**RER2 (Dehydrodolichyl diphosphate synthase complex subunit RER2), Saccharomyces cerevisiae**

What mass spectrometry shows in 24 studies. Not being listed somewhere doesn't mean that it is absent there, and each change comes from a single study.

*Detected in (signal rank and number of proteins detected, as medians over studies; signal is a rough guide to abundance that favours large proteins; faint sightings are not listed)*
• cultured cells — rank 2300 of 3800 (17 studies, middle half 1800 to 2500)

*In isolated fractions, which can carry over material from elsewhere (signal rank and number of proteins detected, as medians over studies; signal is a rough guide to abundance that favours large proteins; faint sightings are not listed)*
• cultured cells, ER membranes, Rtn1 immunoisolation — rank 270 of 1600 (1 study)
• cultured cells, ER membranes, Elo3 immunoisolation — rank 620 of 2100 (1 study)
• cultured cells, vacuolar membrane — rank 700 of 2600 (1 study)
• cultured cells, carbonate-washed membranes — rank 780 of 2900 (1 study)

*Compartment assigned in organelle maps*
• endoplasmic reticulum — yeast cells

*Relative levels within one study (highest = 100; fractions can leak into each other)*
• fractions of cultured cells: ER membranes, Rtn1 immunoisolation 100, carbonate-washed membranes 21, crude membranes 10, whole 7
• fractions of cultured cells: 3,000 g pellet 100, 1,000 g pellet 99, 6,000 g pellet 93, 12,000 g pellet 55, down to 24,000 g pellet 25

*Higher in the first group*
• 2 h recovery vs YPE growth, wild type, in Saccharomyces cerevisiae cells: 1.6-fold (n=3)
• 8 mM DTT (2 h) vs untreated, in whole-cell homogenate of Saccharomyces cerevisiae (strain SSY122) cells grown in SCD medium: 2-fold (n=3)
• 2 ug/ml tunicamycin (3 h) vs untreated, in whole-cell homogenate of Saccharomyces cerevisiae (strain SSY122) cells grown in SCD medium: 2.4-fold (n=3)
• prior heat shock vs no heat shock, 1 h glucose starvation with antimycin A, in haploid Saccharomyces cerevisiae cells grown in SCD medium: 1.8-fold (n=4)

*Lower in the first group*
• desiccated and rehydrated soluble fraction vs total lysate, in clarified lysate of Saccharomyces cerevisiae BY4742 cells from log-phase culture: 1.7-fold (n=3)

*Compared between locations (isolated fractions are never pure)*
• Elo3-isolated ER membranes vs whole cell lysate, in Saccharomyces cerevisiae cells expressing Elo3 bait grown in SCD complete medium: 10-fold higher (n=3)
• Rtn1-isolated ER membranes vs whole cell lysate, in Saccharomyces cerevisiae cells expressing Rtn1 bait grown in SCD complete medium: 9.3-fold higher (n=3)